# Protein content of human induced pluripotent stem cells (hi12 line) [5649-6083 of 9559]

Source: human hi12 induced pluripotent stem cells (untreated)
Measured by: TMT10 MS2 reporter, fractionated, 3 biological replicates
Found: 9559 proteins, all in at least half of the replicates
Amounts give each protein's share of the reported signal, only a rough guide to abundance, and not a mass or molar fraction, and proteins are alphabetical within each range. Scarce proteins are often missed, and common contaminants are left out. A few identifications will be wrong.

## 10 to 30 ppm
A0A1W2PRW1
Alpha- and gamma-adaptin-binding protein p34 (AAGAB)
4-aminobutyrate aminotransferase, mitochondrial (ABAT)
A disintegrin and metalloproteinase with thrombospondin motifs 7 (ADAMTS7)
Adipose-secreted signaling protein (ADISSP)
Zinc finger protein AEBP2 (AEBP2)
Angiogenic factor with G patch and FHA domains 1 (AGGF1)
Type-1 angiotensin II receptor-associated protein (AGTRAP)
Transcription factor Gibbin (AHDC1)
LIM domain-containing protein ajuba (AJUBA)
A-kinase anchor protein 10, mitochondrial (AKAP10)
Akirin-2 (AKIRIN2)
Succinate-semialdehyde dehydrogenase, mitochondrial (ALDH5A1)
Alpha-1,2-mannosyltransferase ALG9 (ALG9)
DNA oxidative demethylase ALKBH2 (ALKBH2)
Nuclear protein AMMECR1 (AMMECR1)
Ankyrin repeat and IBR domain-containing protein 1 (ANKIB1)
Ankyrin repeat domain-containing protein 26 (ANKRD26)
Amyloid beta precursor protein binding family B member 1 (APBB1)
Apolipoprotein D (APOD)
Cotranscriptional regulator ARB2A (ARB2A)
Rho GTPase-activating protein 10 (ARHGAP10)
Rho GTPase-activating protein 29 (ARHGAP29)
Armadillo-like helical domain-containing protein 3 (ARMH3)
Activating signal cointegrator 1 complex subunit 2 (ASCC2)
Asparagine synthetase domain-containing protein 1 (ASNSD1)
Cyclic AMP-dependent transcription factor ATF-6 alpha (ATF6)
Autophagy-related protein 13 (ATG13)
Tyrosine-protein kinase receptor UFO (AXL)
Beta-2-microglobulin (B2M)
BAG family molecular chaperone regulator 1 (BAG1)
BAG family molecular chaperone regulator 4 (BAG4)
D-beta-hydroxybutyrate dehydrogenase, mitochondrial (BDH1)
Betaine--homocysteine S-methyltransferase 1 (BHMT)
BH3-interacting domain death agonist (BID)
Baculoviral IAP repeat-containing protein 5 (BIRC5)
Bromodomain-containing protein 9 (BRD9)
Breast cancer metastasis-suppressor 1 (BRMS1)
Bromodomain and WD repeat-containing protein 3 (BRWD3)
Bone marrow stromal antigen 2 (BST2)
Ashwin (C2orf49)
Carbonic anhydrase 14 (CA14)
Carbonic anhydrase 3 (CA3)
Cell adhesion molecule 1 (CADM1)
Calcium-dependent secretion activator 2 (CADPS2)
Calcium-binding and coiled-coil domain-containing protein 1 (CALCOCO1)
Soluble calcium-activated nucleotidase 1 (CANT1)
Caspase-9 (CASP9)
E3 ubiquitin-protein ligase CBL-B (CBLB)
Coiled-coil domain-containing protein 174 (CCDC174)
Centrosomal protein CCDC61 (CCDC61)
Coiled-coil domain-containing protein 71 (CCDC71)
Coiled-coil domain-containing protein 85C (CCDC85C)
G1/S-specific cyclin-D1 (CCND1)
CD151 antigen (CD151)
Cyclin-dependent kinase 14 (CDK14)
Cyclin-dependent kinase 16 (CDK16)
Cyclin-dependent kinase 4 (CDK4)
Protein CEBPZOS (CEBPZOS)
Major centromere autoantigen B (CENPB)
Centrosomal protein of 57 kDa (CEP57)
Centrosomal protein of 78 kDa (CEP78)
Centrin-3 (CETN3)
Choline dehydrogenase, mitochondrial (CHDH)
Choline/ethanolamine kinase (CHKB)
Protein capicua homolog (CIC)
H(+)/Cl(-) exchange transporter 3 (CLCN3)
H(+)/Cl(-) exchange transporter 7 (CLCN7)
Dual specificity protein kinase CLK2 (CLK2)
CCR4-NOT transcription complex subunit 6-like (CNOT6L)
CCR4-NOT transcription complex subunit 8 (CNOT8)
Consortin (CNST)
Centlein (CNTLN)
COMM domain-containing protein 1 (COMMD1)
COMM domain-containing protein 8 (COMMD8)
Ubiquinone biosynthesis O-methyltransferase, mitochondrial (COQ3)
Carboxypeptidase Z (CPZ)
Cyclic AMP-responsive element-binding protein 1 (CREB1)
Catenin alpha-2 (CTNNA2)
Protein CutA (CUTA)
Cytochrome b5 reductase 4 (CYB5R4)
Cytochrome b-245 light chain (CYBA)
Cytochrome b-245 chaperone 1 (CYBC1)
Dolichyl-diphosphooligosaccharide--protein glycosyltransferase subunit DAD1 (DAD1)
Death-associated protein 1 (DAP)
Protein DBF4 homolog A (DBF4)
DDB1- and CUL4-associated factor 15 (DCAF15)
DET1- and DDB1-associated protein 1 (DDA1)
Sphingolipid delta(4)-desaturase DES1 (DEGS1)
Derlin-1 (DERL1)
DmX-like protein 2 (DMXL2)
DnaJ homolog subfamily B member 2 (DNAJB2)
DnaJ homolog subfamily B member 4 (DNAJB4)
DnaJ homolog subfamily C member 15 (DNAJC15)
Dynamin-3 (DNM3)
Protein C-mannosyl-transferase DPY19L1 (DPY19L1)
Dermatan-sulfate epimerase (DSE)
Probable E3 ubiquitin-protein ligase DTX2 (DTX2)
Dynein light chain Tctex-type 1 (DYNLT1)
Protein EFR3 homolog A (EFR3A)
Epidermal growth factor receptor (EGFR)
EH domain-containing protein 3 (EHD3)
Probable RNA-binding protein EIF1AD (EIF1AD)
ETS-related transcription factor Elf-2 (ELF2)
Very long chain fatty acid elongase 1 (ELOVL1)
Enhancer of polycomb homolog 1 (EPC1)
DNA repair endonuclease XPF (ERCC4)
N-acetyltransferase ESCO1 (ESCO1)
Espin (ESPN)
Transcription factor ETV6 (ETV6)
Nuclease EXOG, mitochondrial (EXOG)
Fatty acid-binding protein, brain (FABP7)
Protein FAM107B (FAM107B)
Serine protease FAM111A (FAM111A)
Protein FAM117B (FAM117B)
Protein FAM124A (FAM124A)
Protein FAM133B (FAM133B)
Protein FAM161A (FAM161A)
Protein FAM177A1 (FAM177A1)
Protein FAM241B (FAM241B)
Fanconi-associated nuclease 1 (FAN1)
Fanconi anemia group A protein (FANCA)
FAST kinase domain-containing protein 3, mitochondrial (FASTKD3)
F-box only protein 28 (FBXO28)
Adrenodoxin, mitochondrial (FDX1)
Ferry endosomal RAB5 effector complex subunit 3 (FERRY3)
FHF complex subunit HOOK-interacting protein 1A (FHIP1A)
Polyphosphoinositide phosphatase (FIG4)
Fidgetin-like protein 1 (FIGNL1)
FIGNL1-interacting regulator of recombination and mitosis (FIRRM)
Peptidyl-prolyl cis-trans isomerase FKBP9 (FKBP9)
FLYWCH family member 2 (FLYWCH2)
40S small subunit processome assembly factor 1 (FSAF1)
FUN14 domain-containing protein 2 (FUNDC2)
Galactocerebrosidase (GALC)
Ganglioside-induced differentiation-associated protein 2 (GDAP2)
Glycerophosphodiester phosphodiesterase 1 (GDE1)
Flap endonuclease GEN homolog 1 (GEN1)
Glutathione hydrolase 1 proenzyme (GGT1/GGT3P/GGT2P)
Guanine nucleotide-binding protein subunit alpha-12 (GNA12)
Guanine nucleotide-binding protein subunit beta-like protein 1 (GNB1L)
Guanine nucleotide-binding protein G(I)/G(S)/G(O) subunit gamma-2 (GNG2)
Glycoprotein M6B (GPM6B)
GPN-loop GTPase 1 (GPN1)
GPN-loop GTPase 3 (GPN3)
Transcription initiation factor IIA subunit 1 (GTF2A1)
Transcription initiation factor IIA subunit 2 (GTF2A2)
Glucoside xylosyltransferase 1 (GXYLT1)
GDH/6PGL endoplasmic bifunctional protein (H6PD)
Serine/threonine-protein kinase haspin (HASPIN)
Histone deacetylase 5 (HDAC5)
5'-deoxynucleotidase HDDC2 (HDDC2)
Methyltransferase HEMK2 (HEMK2)
Protein Hikeshi (HIKESHI)
Biotin--protein ligase (HLCS)
Hippocalcin-like protein 1 (HPCAL1/HPCA)
Heat shock factor protein 1 (HSF1)
Hyccin PI4KA lipid kinase complex subunit 1 (HYCC1)
Isoamyl acetate-hydrolyzing esterase 1 homolog (IAH1)
Iron-sulfur cluster assembly factor IBA57, mitochondrial (IBA57)
Protein-S-isoprenylcysteine O-methyltransferase (ICMT)
Isocitrate dehydrogenase [NAD] subunit gamma, mitochondrial (IDH3G)
Interferon-induced transmembrane protein 3 (IFITM3)
Interferon gamma receptor 1 (IFNGR1)
Intraflagellar transport protein 122 homolog (IFT122)
Intraflagellar transport protein 172 homolog (IFT172)
Intraflagellar transport protein 52 homolog (IFT52)
Inhibitor of growth protein 3 (ING3)
INO80 complex subunit C (INO80C)
Inositol polyphosphate 5-phosphatase K (INPP5K)
Integrator complex subunit 15 (INTS15)
Importin-13 (IPO13)
Interferon regulatory factor 2-binding protein 2 (IRF2BP2)
Interferon regulatory factor 6 (IRF6)
Insulin receptor substrate 1 (IRS1)
Ubiquitin-like protein ISG15 (ISG15)
Integral membrane protein 2B (ITM2B)
Inositol 1,4,5-trisphosphate receptor-interacting protein (ITPRIP)
Protein Jade-3 (JADE3)
Transcription factor JunD (JUND)
KAT8 regulatory NSL complex subunit 2 (KANSL2)
KAT8 regulatory NSL complex subunit 3 (KANSL3)
Katanin p60 ATPase-containing subunit A-like 1 (KATNAL1)
Small conductance calcium-activated potassium channel protein 2 (KCNN2)
Vascular endothelial growth factor receptor 2 (KDR)
Putative monooxygenase p33MONOX (KIAA1191)
Kinesin-like protein KIF13A (KIF13A)
Laminin subunit gamma-2 (LAMC2)
Lysocardiolipin acyltransferase 1 (LCLAT1)
Serine/threonine-protein kinase LMTK2 (LMTK2)
Endoplasmic reticulum junction formation protein lunapark (LNPK)
Complex III assembly factor LYRM7 (LYRM7)
Leucine zipper putative tumor suppressor 1 (LZTS1)
Macrophage immunometabolism regulator (MACIR)
Membrane-associated guanylate kinase, WW and PDZ domain-containing protein 3 (MAGI3)
MAM domain-containing protein 2 (MAMDC2)
Mastermind-like protein 1 (MAML1)
Amine oxidase [flavin-containing] A (MAOA)
Dual specificity mitogen-activated protein kinase kinase 3 (MAP2K3)
Mitogen-activated protein kinase kinase kinase 20 (MAP3K20)
Mitogen-activated protein kinase 13 (MAPK13)
Microtubule-associated serine/threonine-protein kinase 2 (MAST2)
Induced myeloid leukemia cell differentiation protein Mcl-1 (MCL1)
DNA helicase MCM8 (MCM8)
Mediator of RNA polymerase II transcription subunit 10 (MED10)
Mediator of RNA polymerase II transcription subunit 28 (MED28)
Mediator of RNA polymerase II transcription subunit 31 (MED31)
Alternative protein MKKS (MKKS)
E3 ubiquitin-protein ligase makorin-1 (MKRN1)
Myeloid leukemia factor 1 (MLF1)
MOB kinase activator 3A (MOB3A)
55 kDa erythrocyte membrane protein (MPP1)
MRG/MORF4L-binding protein (MRGBP)
Large ribosomal subunit protein uL14m (MRPL14)
Large ribosomal subunit protein bL21m (MRPL21)
Large ribosomal subunit protein uL30m (MRPL30)
Small ribosomal subunit protein uS12m (MRPS12)
Small ribosomal subunit protein uS3m (MRPS24)
Small ribosomal subunit protein mS33 (MRPS33)
Myocardin-related transcription factor B (MRTFB)
Male-specific lethal 1 homolog (MSL1)
Mitochondrial fission regulator 1 (MTFR1)
Mitochondrial transcription rescue factor 1 (MTRES1)
Mitochondrial ubiquitin ligase activator of NFKB 1 (MUL1)
Homeobox protein NANOG (NANOG)
ATP-dependent (S)-NAD(P)H-hydrate dehydratase (NAXD)
NADH dehydrogenase [ubiquinone] 1 beta subcomplex subunit 3 (NDUFB3)
Nectin-3 (NECTIN3)
E3 ubiquitin-protein ligase NEDD4 (NEDD4)
Serine/threonine-protein kinase Nek7 (NEK7)
Neudesin (NENF)
Nuclear factor of activated T-cells 5 (NFAT5)
NFU1 iron-sulfur cluster scaffold homolog, mitochondrial (NFU1)
Nuclear transcription factor Y subunit beta (NFYB)
Na(+)/H(+) exchange regulatory cofactor NHE-RF2 (NHERF2)
Protein NipSnap homolog 3A (NIPSNAP3A)
H/ACA ribonucleoprotein complex subunit 3 (NOP10)
Nuclear receptor subfamily 2 group C member 1 (NR2C1)
Nuclear exosome regulator NRDE2 (NRDE2)
Nuclear respiratory factor 1 (NRF1)
Protein FAN (NSMAF)
N-terminal Xaa-Pro-Lys N-methyltransferase 1 (NTMT1)
Diphosphoinositol polyphosphate phosphohydrolase 1 (NUDT3)
Protein NYNRIN (NYNRIN)
ORM1-like protein 3 (ORMDL3)
tRNA N6-adenosine threonylcarbamoyltransferase, mitochondrial (OSGEPL1)
Osteoclast-stimulating factor 1 (OSTF1)
Paralemmin-1 (PALM)
Pre-B-cell leukemia transcription factor 2 (PBX2)
Pterin-4-alpha-carbinolamine dehydratase (PCBD1)
Pterin-4-alpha-carbinolamine dehydratase 2 (PCBD2)
Polycomb group RING finger protein 6 (PCGF6)
Procollagen C-endopeptidase enhancer 1 (PCOLCE)
PDZ and LIM domain protein 2 (PDLIM2)
p53 and DNA damage-regulated protein 1 (PDRG1)
Chronophin (PDXP)
PDZ domain-containing protein 11 (PDZD11)
Peroxisomal trans-2-enoyl-CoA reductase (PECR)
Peflin (PEF1)
Peroxisomal membrane protein 11B (PEX11B)
Phosphatidylinositol 4,5-bisphosphate 3-kinase catalytic subunit beta isoform (PIK3CB)
Phosphatidylinositol 3-kinase regulatory subunit alpha (PIK3R1)
Serine/threonine-protein kinase pim-2 (PIM2)
E3 ubiquitin-protein ligase Praja-1 (PJA1)
Membrane-associated tyrosine- and threonine-specific cdc2-inhibitory kinase (PKMYT1)
Lysosomal phospholipase A and acyltransferase (PLA2G15)
Phospholipase A and acyltransferase 3 (PLAAT3)
Plexin domain-containing protein 2 (PLXDC2)
Paraneoplastic antigen Ma1 (PNMA1)
POC1 centriolar protein homolog A (POC1A)
Pogo transposable element with KRAB domain (POGK)
DNA polymerase epsilon subunit 3 (POLE3)
DNA-directed RNA polymerase II subunit GRINL1A (POLR2M)
PRELI domain-containing protein 1, mitochondrial (PRELID1)
Proline and serine-rich protein 2 (PROSER2)
Prostasin (PRSS8)
Homologous-pairing protein 2 homolog (PSMC3IP)
6-pyruvoyl tetrahydrobiopterin synthase (PTS)
Securin (PTTG1/PTTG2/PTTG3P)
Pyrroline-5-carboxylate reductase 3 (PYCR3)
Rab11 family-interacting protein 4 (RAB11FIP4)
Rab11 family-interacting protein 5 (RAB11FIP5)
Ras-related protein Rab-15 (RAB15)
Ras-related protein Rab-7L1 (RAB29)
Ras-related protein Rab-4B (RAB4B)
Rab GTPase-binding effector protein 2 (RABEP2)
Rab-like protein 2B (RABL2B/RABL2A)
Cell cycle checkpoint protein RAD1 (RAD1)
RNA guanine-N7 methyltransferase activating subunit (RAMAC/RAMACL)
Ran-binding protein 6 (RANBP6)
DNA endonuclease RBBP8 (RBBP8)
Protein RER1 (RER1)
Reticulophagy regulator 3 (RETREG3)
Refilin-B (RFLNB)
RanBP2-like and GRIP domain-containing protein 3 (RGPD3)
Rho-related GTP-binding protein RhoC (RHOC)
Rho-related GTP-binding protein RhoF (RHOF)
Regulating synaptic membrane exocytosis protein 4 (RIMS4)
E3 ubiquitin-protein ligase RING1 (RING1)
E3 ubiquitin-protein ligase RNF10 (RNF10)
Reactive oxygen species modulator 1 (ROMO1)
RPA-interacting protein (RPAIN)
Ribosomal protein eL22-like (RPL22L1)
Ribonuclease P protein subunit p14 (RPP14)
Ribonuclease P protein subunit p40 (RPP40)
Ribosomal protein S6 kinase beta-2 (RPS6KB2)
Ras-related protein R-Ras (RRAS)
RNA polymerase I-specific transcription initiation factor RRN3 (RRN3)
Radical S-adenosyl methionine domain-containing protein 1, mitochondrial (RSAD1)
RING finger and SPRY domain-containing protein 1 (RSPRY1)
RUN and FYVE domain-containing protein 2 (RUFY2)
Suppressor APC domain-containing protein 2 (SAPCD2)
Secernin-2 (SCRN2)
Protein-associating with the carboxyl-terminal domain of ezrin (SCYL3)
Stromal cell-derived factor 2-like protein 1 (SDF2L1)
Vesicle-trafficking protein SEC22a (SEC22A)
Selenoprotein F (SELENOF)
Protein adenylyltransferase SelO, mitochondrial (SELENOO)
Selenoprotein S (SELENOS)
Serine incorporator 5 (SERINC5)
SH3 domain-binding protein 5-like (SH3BP5L)
Shiftless antiviral inhibitor of ribosomal frameshifting protein (SHFL)
Nucleotide exchange factor SIL1 (SIL1)
Signal-induced proliferation-associated 1-like protein 2 (SIPA1L2)
SLAIN motif-containing protein 1 (SLAIN1)
Histone RNA hairpin-binding protein (SLBP)
Sodium-dependent phosphate transporter 1 (SLC20A1)
Mitochondrial carnitine/acylcarnitine carrier protein (SLC25A20)
Mitochondrial adenyl nucleotide antiporter SLC25A25 (SLC25A25)
Sodium-coupled neutral amino acid transporter 5 (SLC38A5)
High affinity cationic amino acid transporter 1 (SLC7A1)
Sodium/hydrogen exchanger 1 (SLC9A1)
Sodium/hydrogen exchanger (SLC9A6)
Mothers against decapentaplegic homolog 3 (SMAD3)
Small integral membrane protein 20 (SMIM20)
Smad nuclear-interacting protein 1 (SNIP1)
Small nuclear ribonucleoprotein Sm D1 (SNRPD1)
Sorting nexin-18 (SNX18)
Sorting nexin-29 (SNX29)
Spermatogenesis-associated protein 20 (SPATA20)
Protein sprouty homolog 4 (SPRY4)
Serum response factor (SRF)
StAR-related lipid transfer protein 4 (STARD4)
Stanniocalcin-1 (STC1)
Syntaxin-2 (STX2)
Syntaxin-8 (STX8)
Suppressor of fused homolog (SUFU)
Extracellular sulfatase Sulf-2 (SULF2)
SUN domain-containing protein 2 (SUN2)
Synapsin-3 (SYN3)
E3 ubiquitin-protein ligase synoviolin (SYVN1)
SUZ RNA-binding domain-containing (SZRD1)
Transcriptional adapter 1 (TADA1)
Transcription initiation factor TFIID subunit 10 (TAF10)
Serine/threonine-protein kinase TAO3 (TAOK3)
Transcription elongation factor A protein-like 2 (TCEAL2)
G/T mismatch-specific thymine DNA glycosylase (TDG)
Transcriptional enhancer factor TEF-1 (TEAD1)
Tectonin beta-propeller repeat-containing protein 2 (TECPR2)
Transcription elongation factor, mitochondrial (TEFM)
Transforming growth factor beta-1-induced transcript 1 protein (TGFB1I1)
Fructose-2,6-bisphosphatase TIGAR (TIGAR)
Mitochondrial import inner membrane translocase subunit Tim17-B (TIMM17B)
Metalloproteinase inhibitor 2 (TIMP2)
Transmembrane protein 106B (TMEM106B)
Transmembrane protein 126A (TMEM126A)
Transmembrane protein 160 (TMEM160)
Transmembrane protein 192 (TMEM192)
Membralin (TMEM259)
Transmembrane protein 41B (TMEM41B)
Mechanosensitive cation channel TMEM63A (TMEM63A)
Sigma intracellular receptor 2 (TMEM97)
Thiol S-methyltransferase TMT1A (TMT1A)
Poly [ADP-ribose] polymerase tankyrase-1 (TNKS)
Tumor protein p53-inducible protein 11 (TP53I11)
EKC/KEOPS complex subunit TPRKB (TPRKB)
TNF receptor-associated factor 5 (TRAF5)
Trafficking protein particle complex subunit 5 (TRAPPC5)
E3 ubiquitin-protein ligase TRIM11 (TRIM11)
Tripartite motif-containing protein 3 (TRIM3)
Probable E3 ubiquitin-protein ligase TRIML2 (TRIML2)
Short transient receptor potential channel 4-associated protein (TRPC4AP)
Tubulin monoglutamylase TTLL4 (TTLL4)
Tubulin beta-2A chain (TUBB2A)
Gamma-tubulin complex component 5 (TUBGCP5)
Tubby-related protein 3 (TULP3)
Twinkle mtDNA helicase (TWNK)
Twisted gastrulation protein homolog 1 (TWSG1)
Ubiquitin-conjugating enzyme E2 G2 (UBE2G2)
E3 ubiquitin-protein ligase E3D (UBE3D)
Ubiquitin-like protein 4A (UBL4A)
Ubinuclein-1 (UBN1)
Ubiquilin-2 (UBQLN2)
Ubiquitin domain-containing protein 2 (UBTD2)
UBX domain-containing protein 2B (UBXN2B)
Ubiquitin-fold modifier 1 (UFM1)
Serine/threonine-protein kinase ULK1 (ULK1)
Uracil phosphoribosyltransferase homolog (UPRT)
Ubiquinol-cytochrome c reductase complex assembly factor 1 (UQCC1)
Up-regulator of cell proliferation (URGCP)
UV radiation resistance-associated gene protein (UVRAG)
Vesicle-associated membrane protein 7 (VAMP7)
Vitamin K epoxide reductase complex subunit 1 (VKORC1)
Vacuole membrane protein 1 (VMP1)
Intermembrane lipid transfer protein VPS13B (VPS13B)
Serine/threonine-protein kinase VRK3 (VRK3)
von Willebrand factor A domain-containing protein 1 (VWA1)
Actin-binding protein WASF3 (WASF3)
WD repeat and FYVE domain-containing protein 2 (WDFY2)
GATOR2 complex protein WDR24 (WDR24)
WD repeat-containing protein 76 (WDR76)
WD repeat domain-containing protein 83 (WDR83)
Proto-oncogene Wnt-3 (WNT3)
Telomerase Cajal body protein 1 (WRAP53)
Protein YIPF3 (YIPF3)
Threonylcarbamoyl-AMP synthase (YRDC)
Zinc finger and BTB domain-containing protein 11 (ZBTB11)
Zinc finger and BTB domain-containing protein 3 (ZBTB3)
Zinc finger CCCH domain-containing protein 10 (ZC3H10)
Zinc finger C4H2 domain-containing protein (ZC4H2)
Zinc finger protein-like 1 (ZFPL1)
Zinc finger protein OZF (ZNF146)
Zinc finger protein 22 (ZNF22)
Zinc finger protein 239 (ZNF239)
Zinc finger protein 280D (ZNF280D)
Zinc finger protein 3 (ZNF3)
Zinc finger protein 460 (ZNF460)
Zinc finger protein 618 (ZNF618)
Zinc finger protein 667 (ZNF667)
Zinc finger protein 740 (ZNF740)
Zinc finger protein 850 (ZNF850)
DNA annealing helicase and endonuclease ZRANB3 (ZRANB3)
Zinc finger SWIM domain-containing protein 8 (ZSWIM8)
Zinc finger-containing ubiquitin peptidase 1 (ZUP1)
Outer kinetochore KNL1 complex subunit ZWINT (ZWINT)